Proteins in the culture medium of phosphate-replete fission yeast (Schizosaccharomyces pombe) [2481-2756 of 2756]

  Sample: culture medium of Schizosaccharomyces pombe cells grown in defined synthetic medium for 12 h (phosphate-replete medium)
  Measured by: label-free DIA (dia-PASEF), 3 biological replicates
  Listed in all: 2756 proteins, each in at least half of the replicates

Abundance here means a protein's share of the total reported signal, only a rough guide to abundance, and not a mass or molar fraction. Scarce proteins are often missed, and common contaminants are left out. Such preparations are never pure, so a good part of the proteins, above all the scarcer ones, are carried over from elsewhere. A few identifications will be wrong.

| Rank | Gene name | Accession | Protein name | Amount (ppm) | Annotated in |
| --- | --- | --- | --- | --- | --- |
| 2481 | ayr1 | Q09851 | NADPH-dependent 1-acyldihydroxyacetone phosphate reductase | 9.3 | lipid droplet and cytoplasm |
| 2482 | pan6 | Q09673 | Pantoate--beta-alanine ligase | 9.3 |  |
| 2483 | SPAC18G6.12c | Q10111 | Uncharacterized protein C18G6.12c | 9.2 |  |
| 2484 | msa1 | Q10277 | Multicopy suppressor of sporulation protein msa1 | 9.2 | cytoplasm |
| 2485 | far11 | O13665 | Factor arrest protein 11 | 9.2 | vacuole |
| 2486 | SPAC4A8.10 | O14162 | Putative lipase C4A8.10 | 9.2 |  |
| 2487 | rrd1 | O36016 | Serine/threonine-protein phosphatase 2A activator 1 | 9.2 | cytoplasm and nucleus |
| 2488 | SPAC6G10.09 | O14255 | Probable mannosyl-oligosaccharide glucosidase | 9.2 | endoplasmic reticulum |
| 2489 | php4 | O14318 | CCAAT-binding factor complex subunit php4 | 9.2 | cytoplasm and nucleus |
| 2490 | rsc7 | O94522 | Chromatin structure-remodeling complex subunit rsc7 | 9.2 | nucleus |
| 2491 | yox1 | P40923 | MBF complex negative regulatory component yox1 | 9.1 | nucleus |
| 2492 | rps1501 | O94715 | Small ribosomal subunit protein uS19A | 9.1 | cytoplasm and nucleus |
| 2493 | gpt1 | Q09140 | UDP-glucose:glycoprotein glucosyltransferase | 9.1 | endoplasmic reticulum |
| 2494 | ucp3 | O74345 | UBA domain-containing protein 3 | 9.1 |  |
| 2495 | xap5 | Q7LKZ5 | FAM50 family protein C1020.12c | 9.1 | nucleus |
| 2496 | uap2 | O43120 | Splicing factor U2AF-associated protein 2 | 9.1 |  |
| 2497 | mnh1 | O43037 | Protein mago nashi homolog | 9.1 | cytoplasm and nucleus |
| 2498 | mex67 | Q9Y8G3 | mRNA export factor mex67 | 9.1 | nucleus and cytoplasm |
| 2499 | erg8 | Q9UT88 | Phosphomevalonate kinase | 9.1 | cytoplasm and mitochondrion |
| 2500 | pof9 | O74381 | F-box protein pof9 | 9 | cytoplasm and nucleus |
| 2501 | SPAC9G1.10c | O14306 | Probable inositol polyphosphate 5-phosphatase C9G1.10c | 9 | cytoplasm |
| 2502 | cnd1 | O94679 | Condensin complex subunit 1 | 9 | nucleus and cytoplasm |
| 2503 | SPAC589.03c | Q9HE01 | Uncharacterized protein C589.03c | 9 | nucleus |
| 2504 | ssb2 | Q92373 | Replication factor A protein 2 | 9 | nucleus |
| 2505 | yih1 | O13997 | Protein IMPACT homolog | 9 | cytoplasm and nucleus |
| 2506 | mad3 | O59767 | Mitotic spindle checkpoint component mad3 | 8.9 | nucleus and chromosome |
| 2507 | SPAC1F7.10 | Q09921 | Uncharacterized protein C1F7.10 | 8.9 |  |
| 2508 | ppk16 | Q9URY1 | Serine/threonine-protein kinase ppk16 | 8.9 | cytoplasm |
| 2509 | sde2 | O14113 | Splicing regulator sde2 | 8.9 | cytoplasm and nucleus |
| 2510 | ctu2 | Q9UUC7 | Cytoplasmic tRNA 2-thiolation protein 2 | 8.9 | cytoplasm and nucleus |
| 2511 | wbp1 | O59866 | Dolichyl-diphosphooligosaccharide--protein glycosyltransferase subunit wbp1 | 8.9 | endoplasmic reticulum and membrane |
| 2512 | usp106 | Q9USM4 | U1 snRNP-associated protein usp106 | 8.9 | cytoplasm and nucleus |
| 2513 | pli1 | O94451 | E3 SUMO-protein ligase pli1 | 8.9 | nucleus |
| 2514 | sec73 | O13817 | Protein transport protein sec73 | 8.9 |  |
| 2515 | dhd1 | Q9UT60 | Probable D-xylose 1-dehydrogenase (NADP(+)) | 8.8 | cytoplasm and nucleus |
| 2516 | ulp2 | O13769 | Ubiquitin-like-specific protease 2 | 8.8 | nucleus |
| 2517 | thi1 | P36598 | Thiamine repressible genes regulatory protein thi1 | 8.8 | nucleus |
| 2518 | SPAC1399.01c | Q9HE12 | Putative purine permease C1399.01c | 8.8 | vacuole |
| 2519 | SPBC4.02c | Q9USS8 | Uncharacterized protein C4.02c | 8.8 |  |
| 2520 | SPAC31A2.10 | Q09721 | Uncharacterized protein C31A2.10 | 8.8 |  |
| 2521 | upf3 | Q10267 | Nonsense-mediated mRNA decay protein 3 | 8.8 | nucleus and nucleolus |
| 2522 | SPAC4F10.17 | O36029 | Uncharacterized protein C4F10.17 | 8.8 | mitochondrion |
| 2523 | pcf3 | Q9Y825 | Histone-binding protein pcf3 | 8.8 | cytoplasm and nucleus |
| 2524 | coq9 | O13850 | Ubiquinone biosynthesis protein coq9, mitochondrial | 8.8 | mitochondrion |
| 2525 | mon2 | Q09853 | Protein MON2 homolog | 8.7 | Golgi |
| 2526 | SPBC337.12 | O74823 | Zinc finger CCCH domain-containing protein C337.12 | 8.7 | nucleus |
| 2527 | yth1 | Q9UTD1 | mRNA 3'-end-processing protein yth1 | 8.7 | nucleus |
| 2528 | kti12 | Q9P7V4 | Protein kti12 | 8.6 | cytoplasm and nucleus |
| 2529 | SPAC2C4.04c | O14037 | UPF0538 protein C2C4.04c | 8.6 |  |
| 2530 | nbs1 | O43070 | DNA repair and telomere maintenance protein nbs1 | 8.6 | nucleus and chromosome |
| 2531 | SPAC22H12.03 | O94437 | Abhydrolase domain-containing protein C22H12.03 | 8.6 | mitochondrion |
| 2532 | pst2 | O13919 | Paired amphipathic helix protein pst2 | 8.6 | nucleus |
| 2533 | spf31 | O74746 | J domain-containing protein spf31 | 8.6 |  |
| 2534 | rho4 | Q874R1 | GTP-binding protein rho4 | 8.6 | membrane |
| 2535 | klp8 | Q9UTL2 | Kinesin-like protein 8 | 8.5 | cytoplasm and cytoskeleton |
| 2536 | pex32 | O59807 | Peroxisomal membrane protein pex32 | 8.5 | peroxisome |
| 2537 | pmp1 | O13453 | Tyrosine-protein phosphatase pmp1 | 8.5 |  |
| 2538 | SPAC6F6.11c | O14242 | Putative pyridoxal kinase C6F6.11c | 8.5 | cytoplasm and nucleus |
| 2539 | rbk1 | O60116 | Ribokinase | 8.5 | cytoplasm and nucleus |
| 2540 | hcn1 | O13916 | Anaphase-promoting complex subunit hcn1 | 8.4 |  |
| 2541 | rga5 | O74335 | Rho-GTPase-activating protein 5 | 8.4 | membrane |
| 2542 | ero12 | Q9Y7P1 | ERO1-like protein 2 | 8.4 | endoplasmic reticulum |
| 2543 | psd3 | O14111 | Phosphatidylserine decarboxylase proenzyme 3 | 8.4 | Golgi and endosome membrane |
| 2544 | SPAC4F10.09c | O36021 | Uncharacterized protein C4F10.09c | 8.4 |  |
| 2545 | SPAC17A2.08c | O13758 | Uncharacterized protein C17A2.08c | 8.4 | cytoplasm and nucleus |
| 2546 | SPBC1683.01 | Q9P6J9 | Putative inorganic phosphate transporter C1683.01 | 8.3 | endoplasmic reticulum |
| 2547 | mug157 | Q10449 | Meiotically up-regulated gene 157 protein | 8.3 | endoplasmic reticulum |
| 2548 | ada2 | Q9P7J7 | SAGA complex subunit Ada2 | 8.3 | nucleus |
| 2549 | myo52 | O94477 | Myosin-52 | 8.2 | cytoplasm |
| 2550 | SPAP27G11.02 | Q9P7N6 | TPR repeat-containing protein P27G11.02 | 8.1 | mitochondrion |
| 2551 | slx9 | Q9C0Z3 | Ribosome biogenesis protein slx9 | 8.1 | nucleus and nucleolus |
| 2552 | png1 | O42871 | Chromatin modification-related protein png1 | 8.1 | nucleus |
| 2553 | kap109 | O13671 | Importin-alpha re-exporter | 8.1 | cytoplasm and nucleus |
| 2554 | mrpl40 | O14178 | Large ribosomal subunit protein uL24m | 8.1 | mitochondrion |
| 2555 | SPBP8B7.02 | O94252 | Uncharacterized protein P8B7.02 | 8 | cytoplasm |
| 2556 | rmt2 | Q10170 | Protein arginine N-methyltransferase 2 | 8 | cytoplasm and nucleus |
| 2557 | cox1102/cox1101 | Q86ZU7 | Rsm22-cox11 tandem protein 2, mitochondrial | 8 | mitochondrion |
| 2558 | prw1 | O14021 | RbAp48-related WD40 repeat-containing protein prw1 | 8 | nucleus |
| 2559 | rrp42 | O60124 | Exosome complex component rrp42 | 8 | cytoplasm and nucleus |
| 2560 | SPCC297.05 | Q9Y7Q7 | DENN domain-containing protein C297.05 | 8 | cytoplasm and nucleus |
| 2561 | set1 | Q9Y7R4 | Histone-lysine N-methyltransferase, H3 lysine-4 specific | 7.9 | nucleus and chromosome |
| 2562 | arm1 | Q9Y809 | N-terminal acetyltransferase B complex subunit arm1 | 7.9 | cytoplasm |
| 2563 | rpc1 | O94666 | DNA-directed RNA polymerase III subunit rpc1 | 7.9 | nucleus |
| 2564 | ssr3 | Q9P7S3 | SWI/SNF and RSC complexes subunit ssr3 | 7.9 | cytoplasm and nucleus |
| 2565 | kap104 | O14089 | Importin subunit beta-2 | 7.8 | cytoplasm and nucleus |
| 2566 | gcd10 | Q9HGL4 | tRNA (adenine(58)-N(1))-methyltransferase non-catalytic subunit trm6 | 7.8 | nucleus |
| 2567 | SPAC20H4.06c | Q9HE07 | Uncharacterized protein C20H4.06c | 7.8 | cytoplasm and nucleus |
| 2568 | kex1 | O60123 | Pheromone-processing carboxypeptidase kex1 | 7.8 | Golgi and vacuole |
| 2569 | SPBP16F5.06 | Q9HFE6 | Uncharacterized RNA-binding protein P16F5.06 | 7.7 | nucleus and nucleolus |
| 2570 | sec74 | Q10491 | Arf guanine nucleotide exchange factor sec74 | 7.7 | cytoplasm and cell tip |
| 2571 | cnd2 | Q9Y7R3 | Condensin complex subunit 2 | 7.7 | nucleus and cytoplasm |
| 2572 | mrp49 | C6Y4D2 | Large ribosomal subunit protein mL61 | 7.7 | mitochondrion |
| 2573 | fap1 | O43029 | L-pipecolate oxidase | 7.6 | secreted and cytoplasm |
| 2574 | SPBC17D11.08 | O74763 | Uncharacterized WD repeat-containing protein C17D11.08 | 7.6 | cytoplasm and Golgi |
| 2575 | cbf12 | O74412 | Transcription factor cbf12 | 7.6 | nucleus |
| 2576 | coq3 | O74421 | Ubiquinone biosynthesis O-methyltransferase, mitochondrial | 7.6 | mitochondrion |
| 2577 | elp2 | O94533 | Elongator complex protein 2 | 7.5 | cytoplasm and nucleus |
| 2578 | spt7 | P87152 | SAGA complex subunit Spt7 | 7.5 | nucleus |
| 2579 | bdp1 | O94481 | Transcription factor TFIIIB component B'' | 7.5 | nucleus |
| 2580 | tmp1 | P36590 | Thymidylate kinase | 7.5 |  |
| 2581 | vsb1 | Q09764 | Vacuolar basic amino acid transporter vsb1 | 7.4 | vacuole |
| 2582 | SPAPB1E7.11c | Q9C0Z8 | Uncharacterized protein PB1E7.11c | 7.4 | mitochondrion |
| 2583 | arp42 | Q09849 | SWI/SNF and RSC complexes subunit arp42 | 7.4 | cytoplasm and nucleus |
| 2584 | pan2 | Q09798 | PAN2-PAN3 deadenylation complex catalytic subunit pan2 | 7.3 | cytoplasm |
| 2585 | SPAC17H9.07 | O13804 | Uncharacterized protein C17H9.07 | 7.3 |  |
| 2586 | akr1 | Q09701 | Palmitoyltransferase akr1 | 7.3 | early endosome membrane and Golgi |
| 2587 | puf6 | Q9UU76 | Pumilio homology domain family member 6 | 7.3 | nucleus and nucleolus |
| 2588 | SPBC725.05c | O94323 | Uncharacterized pyrophosphatase/phosphodiesterase C725.05c | 7.3 | membrane |
| 2589 | cwf24 | Q9P6R8 | Pre-mRNA-splicing factor cwf24 | 7.3 | nucleus |
| 2590 | mug191 | O14131 | Meiotically up-regulated gene 191 protein | 7.2 | cytoplasm and nucleus |
| 2591 | hrb1 | Q9P3U1 | Serine/arginine (SR)-type shuttling mRNA binding protein | 7.2 | cytoplasm and nucleus |
| 2592 | SPCC1620.12c | O94419 | Putative GTPase-activating protein C1620.12c | 7.2 | nucleus and cytoplasm |
| 2593 | swi3 | O14350 | Swi1-interacting protein swi3 | 7.2 | nucleus |
| 2594 | SPBC32H8.01c | Q9C0V9 | UPF0589 protein C32H8.01c | 7.2 |  |
| 2595 | snr1 | O74802 | Small ribosomal subunit protein mS47 | 7.2 | mitochondrion |
| 2596 | SPCC4F11.03c | Q9UT68 | Uncharacterized protein C4F11.03c | 7.2 |  |
| 2597 | SPAC8E11.04c | O42881 | Acyl-protein thioesterase 1 | 7.1 | cytoplasm and nucleus |
| 2598 | cbs2 | Q10343 | 5'-AMP-activated protein kinase subunit gamma | 7.1 | nucleus and cytoplasm |
| 2599 | dak2 | O74215 | Dihydroxyacetone kinase 2 | 7.1 |  |
| 2600 | tom40 | O13656 | Probable mitochondrial import receptor subunit tom40 | 7 | mitochondrion |
| 2601 | vps74 | O14205 | Vacuolar protein sorting-associated protein 74 | 7 | Golgi |
| 2602 | SPAC2F3.05c | O14088 | Uncharacterized oxidoreductase C2F3.05c | 7 | cytoplasm and nucleus |
| 2603 | SPAC2C4.12c | O14045 | Putative tRNA 2'-phosphotransferase | 7 |  |
| 2604 | mak10 | Q9USY3 | N-alpha-acetyltransferase 35, NatC auxiliary subunit | 6.8 | cytoplasm and nucleus |
| 2605 | arh1 | O59710 | Probable NADPH:adrenodoxin oxidoreductase, mitochondrial | 6.8 | mitochondrion |
| 2606 | SPCC63.03 | Q9Y7T0 | Uncharacterized J domain-containing protein C63.03 | 6.8 | membrane |
| 2607 | mtr1 | Q9USN8 | Ribosome quality control complex subunit 2 | 6.7 | cytoplasm |
| 2608 | SPAC2G11.04 | Q09806 | Uncharacterized protein C2G11.04 | 6.7 |  |
| 2609 | pop1 | Q9UTA4 | Ribonucleases P/MRP protein subunit pop1 | 6.7 | nucleus and nucleolus |
| 2610 | SPAC3G6.03c | O14141 | dTTP/UTP pyrophosphatase | 6.6 | cytoplasm and nucleus |
| 2611 | sds22 | P22194 | Protein phosphatase 1 regulatory subunit SDS22 | 6.6 | nucleus |
| 2612 | mug168 | O94428 | Meiotically up-regulated gene 168 protein | 6.6 | nucleus |
| 2613 | SPBC530.07c | O59743 | Uncharacterized protein C530.07c | 6.5 | cytoplasm and nucleus |
| 2614 | SPCC297.06c | Q9UUN3 | Uncharacterized protein C297.06c | 6.5 |  |
| 2615 | new13 | G2TRK9 | Uncharacterized protein new13 | 6.4 | cytoplasm and cytosol |
| 2616 | SPBC887.08 | O94293 | Uncharacterized protein C887.08 | 6.4 |  |
| 2617 | sdh2 | P21911 | Succinate dehydrogenase [ubiquinone] iron-sulfur subunit, mitochondrial | 6.4 | mitochondrion |
| 2618 | alg13 | O14190 | UDP-N-acetylglucosamine transferase subunit alg13 | 6.4 | endoplasmic reticulum |
| 2619 | SPAC3A11.10c | O14124 | Uncharacterized dipeptidase C3A11.10c | 6.4 |  |
| 2620 | SPAC3C7.13c | O14137 | Probable glucose-6-phosphate 1-dehydrogenase C7.13c | 6.3 | cytoplasm |
| 2621 | ubp4 | O60139 | Probable ubiquitin carboxyl-terminal hydrolase 4 | 6.3 | cytoplasm and endosome |
| 2622 | SPBC1604.03c | O94369 | Uncharacterized protein C1604.03c | 6.3 |  |
| 2623 | nrk1 | Q9C0W1 | Nicotinamide riboside kinase | 6.3 |  |
| 2624 | cog3 | Q9Y7Z4 | Conserved oligomeric Golgi complex subunit 3 | 6.3 | Golgi |
| 2625 | mkh1 | Q10407 | MAP kinase kinase kinase mkh1 | 6.2 |  |
| 2626 | ung1 | O74834 | Uracil-DNA glycosylase | 6.2 | mitochondrion and nucleus |
| 2627 | SPBC115.03 | O42896 | Uncharacterized oxidoreductase C115.03 | 6.2 |  |
| 2628 | trm4a | Q9HGQ2 | Multisite-specific tRNA:(cytosine-C(5))-methyltransferase trm4a | 6.2 | nucleus and cytoplasm |
| 2629 | SPAC4G9.22 | C6Y4A2 | Uncharacterized protein C4G9.22 | 6.2 |  |
| 2630 | tts1 | Q9Y7Z5 | Tetra-spanning protein 1 | 6.2 | Golgi and endoplasmic reticulum |
| 2631 | SPAC7D4.12c | O14267 | Uncharacterized protein C7D4.12c | 6.2 | endoplasmic reticulum |
| 2632 | nsk1 | Q7LL22 | Kinetochore protein nsk1 | 6.2 | nucleus and nucleolus |
| 2633 | tip41 | Q9USK5 | Type 2A phosphatase activator tip41 | 6.2 | cytoplasm and nucleus |
| 2634 | SPAPB1E7.01c | Q9C108 | Uncharacterized protein PB1E7.01c | 6.1 | nucleus and nucleolus |
| 2635 | SPAC16C9.01c | Q09839 | Uncharacterized protein C16C9.01c | 6 |  |
| 2636 | klp5 | O14343 | Kinesin-like protein 5 | 6 | cytoplasm and cytoskeleton |
| 2637 | mrpl8 | O94345 | Large ribosomal subunit protein bL17m | 6 | mitochondrion |
| 2638 | SPCC18.10 | O74860 | Putative pyridoxal kinase C18.10 | 6 | cytoplasm and nucleus |
| 2639 | aca1 | Q09927 | N-acetyltransferase aca1 | 6 | cytoplasm and mitochondrion |
| 2640 | mug2 | Q9URV3 | Meiotically up-regulated gene 2 protein | 5.8 | cytoplasm and nucleus |
| 2641 | SPAC637.09 | O94443 | Uncharacterized exonuclease C637.09 | 5.8 | nucleus |
| 2642 | qcr7 | O74533 | Cytochrome b-c1 complex subunit 7 | 5.8 | mitochondrion |
| 2643 | rpb11 | P87123 | DNA-directed RNA polymerase II subunit RPB11 | 5.8 | nucleus |
| 2644 | upf2 | O13824 | Nonsense-mediated mRNA decay protein 2 | 5.8 | cytoplasm |
| 2645 | pfl5 | Q9URU4 | Putative cell agglutination protein pfl5 | 5.8 | cell surface |
| 2646 | SPCC1281.03c | O94520 | ER membrane protein complex subunit 4 | 5.7 | endoplasmic reticulum |
| 2647 | sre2 | O43019 | Putative transcription factor sre2 | 5.7 | cytoplasm and nucleus |
| 2648 | sds21 | P23880 | Serine/threonine-protein phosphatase PP1-2 | 5.7 |  |
| 2649 | cog2 | O59705 | Conserved oligomeric Golgi complex subunit 2 | 5.7 | Golgi and nucleus |
| 2650 | abc2 | Q10185 | ATP-binding cassette transporter abc2 | 5.7 | vacuole |
| 2651 | sgt1 | Q9US49 | Protein ecdysoneless homolog | 5.7 | cytoplasm and nucleus |
| 2652 | smc5 | O13710 | Structural maintenance of chromosomes protein 5 | 5.7 | nucleus and cytoplasm |
| 2653 | SPAC4H3.03c | Q10211 | Uncharacterized protein C4H3.03c | 5.7 | membrane |
| 2654 | rsc58 | Q10412 | Chromatin structure-remodeling complex subunit rsc58 | 5.7 | cytoplasm and nucleus |
| 2655 | SPAC513.02 | Q9UT63 | Probable phosphatase SPAC513.02 | 5.7 | cytoplasm and nucleus |
| 2656 | pxr1 | Q9URX9 | Protein pxr1 | 5.7 | nucleus and nucleolus |
| 2657 | gle1 | O94652 | mRNA export factor gle1 | 5.6 | cytoplasm and nucleus |
| 2658 | SPCC16C4.20c | Q9P7Z9 | Uncharacterized protein C16C4.20c | 5.6 | cytoplasm and nucleus |
| 2659 | SPBC405.02c | Q9UUM6 | Uncharacterized protein C405.02c | 5.6 | membrane |
| 2660 | sck2 | Q10364 | Serine/threonine-protein kinase sck2 | 5.6 |  |
| 2661 | trl1 | Q10313 | tRNA ligase 1 | 5.5 | cytoplasm |
| 2662 | SPBC1289.13c | O94622 | Uncharacterized alpha-1,2-galactosyltransferase C1289.13c | 5.5 | endoplasmic reticulum and Golgi |
| 2663 | SPBC15C4.06c | Q1MTR5 | Uncharacterized RING finger membrane protein C15C4.06c | 5.5 | vacuole and cell membrane |
| 2664 | mob1 | O94360 | Maintenance of ploidy protein mob1 | 5.5 | cytoplasm and cytoskeleton |
| 2665 | SPAC17C9.15c | Q10486 | Uncharacterized protein C17C9.15c | 5.5 |  |
| 2666 | SPBC115.02c | O42895 | Uncharacterized protein C115.02c | 5.5 |  |
| 2667 | SPCC63.13 | Q9Y7T9 | Uncharacterized J domain-containing protein C63.13 | 5.4 | endoplasmic reticulum |
| 2668 | drc1 | O14216 | DNA replication regulator sld2 | 5.4 | cytoplasm and nucleus |
| 2669 | SPCC63.06 | Q9Y7T2 | Uncharacterized WD repeat-containing protein C63.06 | 5.4 | cytoplasm and nucleus |
| 2670 | SPAC23A1.16c | O42853 | Putative RNA polymerase II subunit B1 CTD phosphatase rtr1 | 5.3 | cytoplasm and nucleus |
| 2671 | SPAC4G8.03c | Q09829 | Pumilio domain-containing protein C4G8.03c | 5.2 |  |
| 2672 | ppk13 | Q10078 | Serine/threonine-protein kinase ppk13 | 5.2 | endoplasmic reticulum and Golgi |
| 2673 | yam8 | Q10063 | Stretch-activated cation channel yam8 | 5.2 | cell membrane |
| 2674 | dpm1 | O14466 | Dolichol-phosphate mannosyltransferase | 5.2 | endoplasmic reticulum |
| 2675 | SPBC530.11c | O59746 | Uncharacterized transcriptional regulatory protein C530.11c | 5.2 | nucleus |
| 2676 | gmh3 | Q10359 | Alpha-1,2-galactosyltransferase gmh3 | 5.1 | Golgi |
| 2677 | hsr1 | Q10076 | Hydrogen peroxide stress regulator 1 | 5.1 | nucleus |
| 2678 | rrd2 | Q9P7H4 | Serine/threonine-protein phosphatase 2A activator 2 | 5.1 | cytoplasm |
| 2679 | SPAC869.01 | Q9URY4 | Putative amidase C869.01 | 5.1 | cytoplasm |
| 2680 | SPAC12B10.15c | Q10448 | Uncharacterized protein C12B10.15c | 5.1 |  |
| 2681 | hat1 | Q9UTM7 | Histone acetyltransferase type B catalytic subunit | 5 | cytoplasm and nucleus |
| 2682 | cdc28 | Q10752 | Pre-mRNA-splicing factor ATP-dependent RNA helicase-like protein cdc28 | 5 | nucleus |
| 2683 | taf11 | Q9US54 | Transcription initiation factor TFIID subunit 11 | 5 | cytoplasm and nucleus |
| 2684 | tpp2 | Q9UT05 | Tripeptidyl-peptidase 2 homolog | 5 | cytoplasm |
| 2685 | ctf18 | Q9USQ1 | Chromosome transmission fidelity protein 18 | 5 | nucleus |
| 2686 | dlc2 | Q9UR05 | Dynein light chain 1, cytoplasmic | 5 | cytoplasm and cytoskeleton |
| 2687 | spb4 | O74764 | ATP-dependent rRNA helicase spb4 | 5 | nucleus and nucleolus |
| 2688 | rpc2 | Q10233 | DNA-directed RNA polymerase III subunit RPC2 | 4.9 | nucleus |
| 2689 | SPAC824.04 | Q9UT39 | Uncharacterized WD repeat-containing protein C824.04 | 4.9 | cytoplasm and nucleus |
| 2690 | ctnnbl1 | Q9UUK1 | Beta-catenin-like protein 1 homolog | 4.8 | nucleus |
| 2691 | for3 | O94532 | Formin-3 | 4.8 | cytoplasm and cell cortex |
| 2692 | SPAC4D7.02c | O14169 | Phosphatidylglycerol phospholipase C | 4.8 | mitochondrion and lipid droplet |
| 2693 | rex4 | O94375 | RNA exonuclease 4 | 4.7 | nucleus |
| 2694 | sgf11 | Q5FC18 | SAGA complex subunit Sgf11 | 4.7 | nucleus |
| 2695 | ogm2 | Q9C100 | Dolichyl-phosphate-mannose--protein mannosyltransferase 2 | 4.7 | endoplasmic reticulum and nucleus |
| 2696 | SPAC607.06c | Q9US12 | Putative zinc metalloproteinase C607.06c | 4.7 |  |
| 2697 | rrp14n | O14279 | Ribosomal RNA-processing protein 14-N | 4.7 | nucleus and nucleolus |
| 2698 | gal7 | Q9HDU5 | Galactose-1-phosphate uridylyltransferase | 4.6 |  |
| 2699 | SPAC29B12.11c | O14032 | UPF0664 stress-induced protein C29B12.11c | 4.6 | cytoplasm and nucleus |
| 2700 | cpd1 | O14307 | tRNA (adenine(58)-N(1))-methyltransferase catalytic subunit trm61 | 4.5 | nucleus |
| 2701 | sec39 | O14266 | Protein transport protein sec39 | 4.5 | endoplasmic reticulum |
| 2702 | brc1 | Q10337 | BRCT-containing protein 1 | 4.4 | nucleus and chromosome |
| 2703 | SPCC24B10.16c | Q9P7J0 | Uncharacterized protein C24B10.16c | 4.4 | cytoplasm and nucleus |
| 2704 | SPAC18G6.09c | Q10108 | Uncharacterized protein C18G6.09c | 4.3 |  |
| 2705 | cbh2 | O60108 | CENP-B homolog protein 2 | 4.3 | nucleus and chromosome |
| 2706 | cdc10 | P01129 | Start control protein cdc10 | 4.2 | nucleus |
| 2707 | cyt1 | O59680 | Cytochrome c1, heme protein, mitochondrial | 4.2 | mitochondrion |
| 2708 | mrc1 | Q9P7T4 | Mediator of replication checkpoint protein 1 | 4.2 | nucleus |
| 2709 | SPAC3G6.07 | O14143 | Uncharacterized protein C3G6.07 | 4.1 |  |
| 2710 | ret2 | O74496 | Coatomer subunit delta | 4.1 | cytoplasm and nucleus |
| 2711 | ste20 | Q09743 | Target of rapamycin complex 2 subunit ste20 | 3.9 | membrane |
| 2712 | SPCC1183.03c | O74831 | Frataxin homolog, mitochondrial | 3.9 | mitochondrion |
| 2713 | qcr10 | Q9P7E0 | Cytochrome b-c1 complex subunit 10 | 3.9 | mitochondrion |
| 2714 | dga1 | O74850 | Diacylglycerol O-acyltransferase 1 | 3.9 | lipid droplet and endoplasmic reticulum |
| 2715 | SPAC23C11.06c | O13912 | Uncharacterized protein C23C11.06c | 3.9 | membrane |
| 2716 | caf1 | O74856 | Poly(A) ribonuclease pop2 | 3.8 | cytoplasm and nucleus |
| 2717 | ost1 | Q10176 | Dolichyl-diphosphooligosaccharide--protein glycosyltransferase subunit 1 | 3.6 | endoplasmic reticulum |
| 2718 | kgd1 | O74378 | 2-oxoglutarate dehydrogenase, mitochondrial | 3.6 | mitochondrion |
| 2719 | smc6 | P53692 | Structural maintenance of chromosomes protein 6 | 3.6 | nucleus and chromosome |
| 2720 | mug89 | Q1MTQ5 | Phospholipid-transporting ATPase accessory subunit mug89 | 3.6 | endoplasmic reticulum |
| 2721 | SPCC320.03 | O59780 | Uncharacterized transcriptional regulatory protein C320.03 | 3.5 | nucleus |
| 2722 | mug182 | O13725 | NAD(P)H-hydrate epimerase | 3.5 | cytoplasm and mitochondrion |
| 2723 | SPAC4H3.08 | Q10216 | Uncharacterized oxidoreductase C4H3.08 | 3.5 |  |
| 2724 | SPBC685.08 | Q9Y7L9 | Uncharacterized protein C685.08 | 3.4 |  |
| 2725 | klp1 | Q92376 | Kinesin-like protein 1 | 3.4 | nucleus and cytoplasm |
| 2726 | nit2 | O94660 | Probable hydrolase nit2 | 3.3 | cytoplasm and nucleus |
| 2727 | ksg1 | Q12701 | Serine/threonine-protein kinase ksg1 | 3.3 | cytoplasm |
| 2728 | SPAC607.08c | Q9US10 | Uncharacterized membrane protein C6F6.13c | 3.2 | cytoplasm and nucleus |
| 2729 | SPBC36.02c | O59699 | Uncharacterized transporter C36.02c | 3.2 | endoplasmic reticulum and membrane |
| 2730 | SPAC17A5.19 | G2TRK1 | Uncharacterized protein C17A5.19 | 3.2 |  |
| 2731 | tnr3 | P41888 | Thiamine pyrophosphokinase | 3.1 | cytoplasm |
| 2732 | dim1 | P87215 | Mitosis protein dim1 | 3 | nucleus |
| 2733 | arf6 | Q9Y7Z2 | ADP-ribosylation factor 6 | 3 | cell membrane |
| 2734 | SPAC139.03 | Q9UTN0 | Uncharacterized transcriptional regulatory protein C139.03 | 2.9 | nucleus and cytoplasm |
| 2735 | pxa1 | O14200 | PXA domain protein 1 | 2.9 | endosome membrane |
| 2736 | duo1 | O74372 | DASH complex subunit duo1 | 2.8 | nucleus and cytoplasm |
| 2737 | SPCC663.06c | Q7Z9I4 | Uncharacterized oxidoreductase C663.06c | 2.8 | cytoplasm and nucleus |
| 2738 | SPAC1834.10c | Q9P7Q5 | Uncharacterized protein C1834.10c | 2.7 |  |
| 2739 | SPBC17G9.12c | Q9UUE0 | CTO1 family protein C17G9.12c | 2.6 | cytoplasm and nucleus |
| 2740 | nup45 | Q09793 | Nucleoporin nup45 | 2.5 | cytoplasm and nucleus |
| 2741 | med17 | P87306 | Mediator of RNA polymerase II transcription subunit 17 | 2.5 | nucleus |
| 2742 | apl3 | Q9C0W7 | AP-2 complex subunit alpha | 2.5 | cell membrane and membrane |
| 2743 | taz1 | P79005 | Telomere length regulator taz1 | 2.4 | cytoplasm and nucleus |
| 2744 | SPCC18B5.05c | Q9USL6 | Putative hydroxymethylpyrimidine/phosphomethylpyrimidine kinase C18B5.05c | 2.3 | cytoplasm and nucleus |
| 2745 | SPAC19D5.02c | Q1K9B6 | Uncharacterized protein C19D5.02c | 2.3 | endoplasmic reticulum |
| 2746 | SPAC922.03 | Q9URX3 | Probable 1-aminocyclopropane-1-carboxylate deaminase | 2.3 |  |
| 2747 | pcs1 | O13684 | Monopolin complex subunit pcs1 | 2.3 | nucleus and nucleolus |
| 2748 | mug71 | Q9USQ7 | Diphthine--ammonia ligase | 2.2 | cytoplasm and nucleus |
| 2749 | SPBC31F10.02 | P87304 | Putative esterase C31F10.02 | 2 |  |
| 2750 | rho5 | Q9HE04 | GTP-binding protein rho5 | 1.8 | cell membrane |
| 2751 | SPAC9G1.07 | O14303 | Uncharacterized protein C9G1.07 | 1.8 |  |
| 2752 | apl1 | O43005 | AP-2 complex subunit beta | 1.7 | cell membrane and membrane |
| 2753 | frg1 | Q9P7X3 | Protein frg1 | 1.6 | nucleus and nucleolus |
| 2754 | air1 | Q9P795 | Protein air1 | 1.5 | nucleus and nucleolus |
| 2755 | SPAC57A7.07c | P87138 | Uncharacterized protein C57A7.07c | 0.76 |  |
| 2756 | ssl1 | O74995 | General transcription and DNA repair factor IIH subunit ssl1 | 0.52 | nucleus |